== GstD2 (Glutathione S-transferase D2), Drosophila melanogaster [Q9VG98] ==

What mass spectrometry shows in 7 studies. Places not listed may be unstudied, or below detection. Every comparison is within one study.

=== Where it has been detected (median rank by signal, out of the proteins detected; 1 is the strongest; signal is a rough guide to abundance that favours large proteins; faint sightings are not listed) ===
- midgut: rank 300 of 2400 (1 study)
- larva: rank 1000 of 5100 (2 studies, 670 to 1400)
- prepupa: rank 1300 of 6900 (1 study)
- head: rank 2000 of 5800 (2 studies, 1300 to 2600)

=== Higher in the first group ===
- fat body of third instar Drosophila melanogaster larvae; POLγ exonuclease-deficient mtDNA mutator vs tamas wild-type control: 1.9x (n=4)
- dissected guts of adult male Drosophila melanogaster; P. entomophila infection (6 h) vs uninfected: 1.6x (n=5)
- dissected guts of adult male Drosophila melanogaster; P. entomophila infection (16 h) vs uninfected: 2.3x (n=5)
- dissected guts of adult female Drosophila melanogaster; P. entomophila infection (16 h) vs uninfected: 7.5x (n=5)
- whole third instar Drosophila melanogaster larvae; heterozygous dilp1 mutation vs mtDNA mutator alone: 2.3x (n=4)
- whole third instar Drosophila melanogaster larvae; heterozygous tim14 mutation vs mtDNA mutator alone: 1.9x (n=4)
- Drosophila melanogaster prepupae; Lsp2 knockdown vs control: 1.7x (n=6)

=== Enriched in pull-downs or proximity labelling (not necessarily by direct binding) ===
- NeutrAvidin pull-downs of biotinylated proteins from fat body of Drosophila melanogaster larvae 0 h after wing imaginal disc ablation; cytosolic V5-TurboID vs lacZ without TurboID: 6.2x (n=3)
- NeutrAvidin pull-downs of biotinylated proteins from fat body of non-ablated Drosophila melanogaster larvae, sampled at the 0 h time point; cytosolic V5-TurboID vs lacZ without TurboID: 38x (n=3)